**Zinc finger protein 620 (ZNF620), Homo sapiens**

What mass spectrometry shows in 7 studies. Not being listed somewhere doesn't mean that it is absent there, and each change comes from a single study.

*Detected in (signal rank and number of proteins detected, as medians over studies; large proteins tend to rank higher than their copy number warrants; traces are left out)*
  cerebral cortex	no. 2600 of 5500 (1 study)

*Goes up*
  doxycycline-induced SPG7 E409Q vs uninduced (DMSO) [human HEK cells with inducible His-tagged SPG7]: 2× (n=5)

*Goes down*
  CB039 (24 h) vs DMSO [human HCT-116 colon cancer cells]: 1.6× (n=4)
  day 2 vs day 0 of neuronal differentiation [H9 human embryonic stem cells differentiating into induced neurons by NGN2 induction]: 1.4× (n=2)
  day 4 vs day 0 of neuronal differentiation [H9 human embryonic stem cells differentiating into induced neurons by NGN2 induction]: 1.8× (n=2)
  day 6 vs day 0 of neuronal differentiation [H9 human embryonic stem cells differentiating into induced neurons by NGN2 induction]: 1.7× (n=2)
  day 8 vs day 0 of neuronal differentiation [H9 human embryonic stem cells differentiating into induced neurons by NGN2 induction]: 2.2× (n=2); this study has 2 more such comparisons
  day 17 of differentiation vs day 0 [human induced pluripotent stem cells differentiated into keratinocytes in culture]: 3.9× (n=5)
  compound T (48 h) vs DMSO [human NCI-H660 cells]: 2.1× (n=3)
  temozolomide for 6 days vs untreated [human U251 glioblastoma cells under continuous temozolomide treatment]: 2.7× (n=5)